Homo sapiens RRM2, Ribonucleoside-diphosphate reductase subunit M2 (entries 1 to 231 of 926)

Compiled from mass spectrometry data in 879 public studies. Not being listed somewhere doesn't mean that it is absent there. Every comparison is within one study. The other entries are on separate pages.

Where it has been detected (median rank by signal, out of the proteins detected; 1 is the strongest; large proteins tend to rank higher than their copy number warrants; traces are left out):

- urinary bladder; no. 100 of 1600 (1 study)
- CD8+ CAR-T cells; no. 320 of 6400 (1 study)
- SeAx cells; no. 280 of 3500 (1 study)
- AC16 cells; no. 490 of 6500 (2 studies, 370 to 620)
- LX-2 cells; no. 550 of 7300 (2 studies, 410 to 690)
- MFM223 and MDA-MB-231 cells; no. 560 of 6900 (1 study)
- lymphoma cell lines; no. 640 of 9100 (1 study)
- CD4+ CAR-T cells; no. 480 of 5100 (1 study)
- LP-1 cells; no. 620 of 8100 (1 study)
- urothelial tumor cells; no. 440 of 3700 (1 study)
- 1321N1 cells; no. 760 of 11000 (1 study)
- OECM-1 cells; no. 610 of 6700 (1 study)
- SaOS-2 cells; no. 630 of 7000 (1 study)
- MM.1S cells; no. 570 of 5600 (8 studies, middle half 350 to 1200)
- DU145 cells; no. 600 of 6200 (2 studies, 410 to 790)
- NCI-H1568 cells; no. 670 of 7200 (1 study)
- OCI-Ly1 cells; no. 730 of 7900 (1 study)
- low-grade serous ovarian cancer cells; no. 480 of 3400 (1 study)
- 293T cells (Homo sapiens with Severe acute respiratory syndrome coronavirus 2); no. 720 of 7600 (1 study)
- BLM cells; no. 730 of 7700 (1 study)
- A549 cells (Homo sapiens with Simian adenovirus Y25 with Severe acute respiratory syndrome coronavirus 2); no. 660 of 6400 (1 study)
- SNU-C5 cells (Homo sapiens with Escherichia coli); no. 830 of 9100 (1 study)
- NALM-6 cells; no. 820 of 8100 (1 study)
- triple-negative breast cancer cells; no. 430 of 2300 (1 study)
- MOLT-4 cells; no. 680 of 5600 (2 studies, 580 to 790)
- SNU-C5 cells; no. 820 of 8000 (1 study)
- HEK293A cells; no. 610 of 4400 (1 study)
- KM12SM cells; no. 760 of 6700 (1 study)
- Jurkat cells; no. 720 of 5900 (18 studies, middle half 610 to 860)
- Ewing sarcoma cells; no. 810 of 7300 (1 study)
- hCMEC/D3 cells; no. 700 of 5500 (2 studies, 640 to 770)
- A673 cells; no. 740 of 5900 (2 studies, 560 to 920)
- SCC61 cells; no. 560 of 3300 (1 study)
- BEAS-2B cells; no. 700 of 5100 (2 studies, 270 to 1100)
- cultured breast cell line; no. 810 of 6900 (1 study)
- Panc-1 cells; no. 740 of 5900 (7 studies, 260 to 960)
- SEM cells; no. 880 of 8100 (1 study)
- KM12C cells; no. 800 of 6800 (1 study)
- PNT1A cells; no. 720 of 5300 (1 study)
- pancreatic stellate cells; no. 650 of 4200 (1 study)
- Panc 10.05 cells; no. 750 of 5500 (1 study)
- MOLM-13 cells; no. 780 of 5800 (3 studies, 730 to 2100)
- Flp-In T-REx 293 cells; no. 940 of 8300 (1 study)
- LN-229 cells; no. 560 of 2900 (1 study)
- NCI-H23 cells; no. 770 of 5400 (2 studies, 400 to 1100)
- A2780 cells; no. 910 of 7600 (2 studies, 880 to 940)
- SupT1 cells; no. 500 of 2300 (1 study)
- LS1034 cells; no. 940 of 7900 (1 study)
- LUHMES cells; no. 730 of 4700 (2 studies, 650 to 810)
- tumor pericytes; no. 800 of 5600 (1 study)
- trophectoderm-like cells; no. 1000 of 8600 (1 study)
- A431/CCKBR cells; no. 640 of 3500 (1 study)
- trophectoderm stem cells; no. 610 of 3000 (1 study)
- colon cancer cells; no. 880 of 6100 (1 study)
- HAP1 cells; no. 960 of 7000 (12 studies, middle half 750 to 1200)
- HCT116 cells; no. 840 of 5400 (32 studies, middle half 640 to 1100)
- NCI-H2030 cells; no. 870 of 5600 (2 studies, 770 to 970)
- RPE1 cells; no. 720 of 3800 (4 studies, 240 to 3900)
- U1 cells (Homo sapiens with Human immunodeficiency virus 1); no. 940 of 6400 (1 study)
- mammary epithelial and breast cancer cell lines; no. 780 of 4300 (1 study)
- OPM-2 cells; no. 1100 of 8100 (1 study)
- SD-1 cells; no. 910 of 5700 (1 study)
- U2OS cells; no. 870 of 5200 (18 studies, middle half 560 to 1200)
- HPAC cells; no. 790 of 4300 (2 studies, 330 to 1200)
- SW480 cells; no. 980 of 6500 (9 studies, middle half 810 to 1000)
- H1299 cells; no. 1000 of 7300 (3 studies, 770 to 1500)
- HUVEC-CS cells; no. 940 of 5900 (1 study)
- MIA PaCa-2 cells; no. 960 of 6100 (9 studies, middle half 710 to 1500)
- cultured cancer cells; no. 1100 of 8300 (1 study)
- NCI-H929 cells; no. 1200 of 8500 (1 study)
- RKO cells; no. 910 of 5200 (9 studies, middle half 850 to 1000)
- GP2d cells; no. 1000 of 6200 (1 study)
- CD4+ T cells; no. 1100 of 7700 (3 studies, 940 to 2500)
- HT-29 cells; no. 1100 of 7500 (5 studies, 880 to 1900)
- SK-MEL-2 cells; no. 1100 of 6600 (1 study)
- SK-MEL-147 cells; no. 1200 of 8000 (1 study)
- glioma stem cells; no. 1100 of 7000 (3 studies, 790 to 2200)
- pancreatic cancer cell lines; no. 780 of 3500 (1 study)
- H441 cells; no. 1200 of 7700 (2 studies, 1100 to 1200)
- COR-L24 cells; no. 1200 of 8500 (1 study)
- cervical squamous cell carcinoma cells; no. 1100 of 6300 (1 study)
- LPS141 cells; no. 1100 of 6600 (1 study)
- induced pluripotent stem cells; no. 1100 of 7200 (19 studies, middle half 920 to 1700)
- BT-474 cells; no. 1000 of 5800 (4 studies, 700 to 1300)
- T-REx-293 cells; no. 1100 of 7100 (2 studies, 670 to 1600)
- TIG-3 cells; no. 1100 of 6700 (1 study)
- Patu-T cells; no. 730 of 2800 (1 study)
- HEK293 Flp-In cells; no. 1300 of 8400 (1 study)
- SUIT-2.028 cells; no. 590 of 1700 (1 study)
- SNU-387 cells; no. 1100 of 6300 (2 studies, 1100 to 1200)
- IMR-90 cells; no. 1200 of 7500 (1 study)
- U-87 MG cells; no. 1200 of 7400 (3 studies, 1200 to 2200)
- SW1990 cells; no. 1200 of 7000 (1 study)
- BE(2)-C cells; no. 1100 of 5400 (2 studies, 690 to 1400)
- EA.hy926 cells; no. 1300 of 7900 (2 studies, 1100 to 1400)
- EGI-1 cells; no. 1100 of 5800 (1 study)
- embryonic stem cells; no. 1200 of 7200 (5 studies, 700 to 1500)
- lymphoblastoid cells; no. 870 of 3600 (2 studies, 530 to 1200)
- T cells; no. 910 of 3900 (6 studies, 480 to 2600)
- astrocytes; no. 720 of 2400 (1 study)
- SKOV3-IP1 cells; no. 1200 of 6300 (1 study)
- MDA-MB-468 cells; no. 1200 of 6200 (4 studies, 570 to 1800)
- 293T cells; no. 1100 of 5400 (2 studies, 740 to 1400)
- HL-60 cells; no. 1000 of 4600 (6 studies, 450 to 2800)
- MNT-1 cells; no. 1100 of 5800 (2 studies, 740 to 1500)
- Huh7 cells; no. 1300 of 7400 (9 studies, middle half 1200 to 1900)
- C1R cells; no. 710 of 2200 (1 study)
- PL-21 cells; no. 1100 of 5700 (1 study)
- HEL cells; no. 1100 of 5500 (1 study)
- HMEC-1 cells; no. 870 of 3300 (1 study)
- RS4;11 cells; no. 1200 of 5800 (1 study)
- hTERT RPE-1 cells; no. 1300 of 7100 (3 studies, 1100 to 2800)
- SK-BR-3 cells; no. 1100 of 5600 (3 studies, 1000 to 1500)
- WPMY-1 cells; no. 850 of 3100 (1 study)
- LM3 cells; no. 1100 of 5300 (1 study)
- OVCAR-3 cells; no. 1300 of 7300 (3 studies, 1100 to 4000)
- MCF-7 cells; no. 1100 of 4600 (29 studies, middle half 940 to 1400)
- T24 cells; no. 850 of 3000 (3 studies, 130 to 1200)
- urothelial tumoroids; no. 960 of 3800 (1 study)
- BJ-5ta cells; no. 1200 of 6400 (1 study)
- DLD-1 cells; no. 1000 of 4200 (8 studies, middle half 740 to 1400)
- RC-K8 cells; no. 1400 of 7800 (1 study)
- B-ALL cells; no. 670 of 1800 (1 study)
- HGEK-16 gingival keratinocytes (Homo sapiens with Aggregatibacter aphrophilus with Aggregatibacter actinomycetemcomitans); no. 900 of 3300 (1 study)
- MDA-MB-436 cells; no. 640 of 1600 (1 study)
- NB4 cells; no. 1200 of 6000 (1 study)
- bladder cancer cell lines; no. 1100 of 4900 (1 study)
- OCI cells; no. 860 of 2900 (1 study)
- HEK293 cells; no. 1200 of 5700 (50 studies, middle half 850 to 1700)
- fibroblasts; no. 1400 of 7300 (3 studies, 1300 to 2600)
- embryoid bodies; no. 1400 of 7200 (1 study)
- neural stem cells; no. 1500 of 8400 (2 studies, 980 to 2000)
- K562 cells; no. 1300 of 5900 (23 studies, middle half 820 to 1600)
- ERα-CALUX cells; no. 1100 of 4700 (1 study)
- BT-20 cells; no. 1300 of 6000 (2 studies, 1200 to 1300)
- podocytes; no. 850 of 2700 (2 studies, 820 to 880)
- JJN-3 cells; no. 1500 of 8400 (1 study)
- T-ALL cells; no. 1400 of 7500 (1 study)
- U251 cells; no. 1200 of 5400 (3 studies, 610 to 1700)
- stem cell-derived cerebral organoids; no. 1200 of 5600 (1 study)
- SH-SY5Y cells; no. 1400 of 7100 (15 studies, middle half 1100 to 2400)
- H460 cells; no. 1400 of 6500 (1 study)
- NCI-H1650 cells; no. 970 of 3300 (1 study)
- UM-UC-3 cells; no. 1100 of 4100 (2 studies, 1000 to 1200)
- U937 cells; no. 1200 of 5400 (6 studies, 220 to 1500)
- HEK293T cells; no. 1200 of 5400 (43 studies, middle half 930 to 1700)
- EOL-1 cells; no. 1300 of 5900 (1 study)
- SK-N-BE(2)-C cells; no. 1200 of 4700 (1 study)
- MelJuSo cells; no. 1200 of 5000 (2 studies, 1100 to 1400)
- AsPC-1 cells; no. 1300 of 5300 (2 studies, 950 to 1600)
- PANC-1 and stellate cell co-culture; no. 820 of 2200 (1 study)
- SKM-1 cells; no. 1400 of 6000 (1 study)
- SK-N-BE(2) cells (Homo sapiens with Human alphaherpesvirus 3); no. 1300 of 5600 (1 study)
- A549 cells (Homo sapiens with Influenza A virus); no. 1500 of 7100 (4 studies, 680 to 5200)
- GAMG cells; no. 1500 of 7000 (2 studies, 1200 to 1800)
- MDA-MB-231-LM2 cells; no. 1300 of 5600 (1 study)
- HBEC3-KT cells; no. 1200 of 4600 (1 study)
- HCT-15 cells; no. 1300 of 5900 (2 studies, 540 to 2200)
- Flp-In 293 cells; no. 1500 of 7700 (1 study)
- AGS cells; no. 1300 of 5300 (3 studies, 1100 to 2300)
- Ramos cells; no. 1200 of 4500 (5 studies, 670 to 2200)
- iPSC-derived astrocytes (Homo sapiens with JC polyomavirus); no. 1600 of 7600 (1 study)
- A375R cells; no. 1300 of 5600 (1 study)
- KG-1a cells; no. 1400 of 6000 (1 study)
- 1BR3-hTERT cells; no. 1600 of 7400 (1 study)
- MO3.13 cells; no. 1000 of 3200 (1 study)
- OE33 cells; no. 1200 of 4600 (2 studies, 1100 to 1400)
- hematopoietic stem cells; no. 1100 of 3500 (1 study)
- SUM159PT cells; no. 1400 of 5600 (6 studies, 680 to 2200)
- cancer cell lines; no. 1500 of 6900 (2 studies, 860 to 2200)
- HFF-1 cells (Homo sapiens with Human betaherpesvirus 5); no. 1300 of 5100 (1 study)
- HPNE cells; no. 1300 of 4900 (1 study)
- ECRF24 cells; no. 1100 of 3300 (1 study)
- Caki-1 cells; no. 980 of 2800 (2 studies, 760 to 1200)
- PC-3 cells; no. 1400 of 5800 (10 studies, middle half 1100 to 2000)
- T47D cells; no. 1200 of 4200 (8 studies, middle half 1100 to 1400)
- LS174T cells; no. 1300 of 4700 (2 studies, 960 to 1600)
- HGEK-16 gingival keratinocytes (Homo sapiens with Aggregatibacter actinomycetemcomitans); no. 1100 of 3300 (1 study)
- OE19 cells; no. 1100 of 3200 (1 study)
- A375 cells; no. 1400 of 5800 (13 studies, middle half 1000 to 1800)
- C-33 A cells; no. 700 of 1400 (1 study)
- NT2-D1 cells; no. 1300 of 4800 (1 study)
- prostate cancer cells; no. 1700 of 8400 (2 studies, 1600 to 1900)
- IMR-32 cells; no. 1100 of 3200 (1 study)
- iPSC-derived cardiomyocyte differentiation culture; no. 1300 of 4400 (1 study)
- mammary xenograft tumor (Homo sapiens with Mus musculus); no. 1700 of 8100 (1 study)
- ChiPS4 cells; no. 1200 of 3900 (1 study)
- LS180 cells; no. 2000 of 11000 (1 study)
- PeTa cells; no. 1200 of 3700 (1 study)
- LNCaP AI cells; no. 1600 of 6700 (1 study)
- PLB-985 cells; no. 1500 of 5900 (1 study)
- SK-MEL-239 cells; no. 1300 of 4700 (1 study)
- Burkitt lymphoma tumor; no. 1400 of 4900 (1 study)
- osteosarcoma cells; no. 1600 of 7100 (1 study)
- ML-2 cells; no. 1500 of 5800 (1 study)
- OMM2.5 cells; no. 1100 of 3400 (1 study)
- neuroblastoma cells; no. 1000 of 2700 (2 studies, 960 to 1100)
- MV4-11 cells; no. 1600 of 6300 (6 studies, 690 to 2600)
- AC16 cells (Homo sapiens with Severe acute respiratory syndrome coronavirus 2); no. 1300 of 4400 (1 study)
- C-28/I2 cells; no. 1200 of 3800 (1 study)
- KG-1 cells; no. 1500 of 6000 (1 study)
- RT-112 cells; no. 1000 of 2600 (2 studies, 310 to 1700)
- MRC-5 cells; no. 1400 of 4700 (2 studies, 590 to 2200)
- DKFZ-BT40 cells; no. 1500 of 5600 (1 study)
- OKF6/TERT1 cells; no. 1300 of 4100 (1 study)
- giant cell tumor of bone cells; no. 1700 of 7000 (1 study)
- A549-hACE2 cells (Homo sapiens with Severe acute respiratory syndrome coronavirus 2); no. 1700 of 6700 (1 study)
- SK-MEL-28 cells; no. 1700 of 7000 (2 studies, 1600 to 1800)
- PC-3 and PC-3M cells; no. 1000 of 2600 (1 study)
- HGEK-16 gingival keratinocytes; no. 1100 of 3100 (1 study)
- MCF10A cells; no. 1800 of 7400 (3 studies, 1300 to 1800)
- gastric cancer cell lines; no. 1800 of 7500 (1 study)
- JSQ-3 cells; no. 1200 of 3300 (1 study)
- HepG2 cells; no. 1700 of 6700 (15 studies, middle half 1300 to 3000)
- transplanted colon organoids; no. 1400 of 4700 (1 study)
- MDA-MB-415 cells; no. 1300 of 4000 (1 study)
- SK-N-BE(2) cells; no. 1700 of 6600 (2 studies, 1300 to 2100)
- naive pluripotent stem cells; no. 1400 of 4300 (1 study)
- MAST109 cells; no. 2000 of 8700 (1 study)
- Huh-7 Lunet cells; no. 1100 of 2700 (1 study)
- SW620 cells; no. 1700 of 6500 (5 studies, 440 to 3100)
- LNCaP cells; no. 1700 of 6300 (5 studies, 960 to 4300)
- skeletal muscle fibers; no. 1200 of 3200 (1 study)
- HGEK-16 gingival keratinocytes (Homo sapiens with Aggregatibacter aphrophilus); no. 1200 of 3300 (1 study)
- iPSC-derived neurons; no. 1800 of 6900 (3 studies, 1400 to 4000)
- H4 cells; no. 1500 of 5100 (1 study)
- Caki-2 cells; no. 1200 of 3300 (1 study)
- bone marrow stromal stem cells; no. 1300 of 3700 (1 study)
- A549 cells (Homo sapiens with Human adenovirus C serotype 5); no. 1600 of 5600 (1 study)
- KBM-7 cells; no. 1900 of 7500 (1 study)
- OCI-AML5 cells; no. 1700 of 5900 (1 study)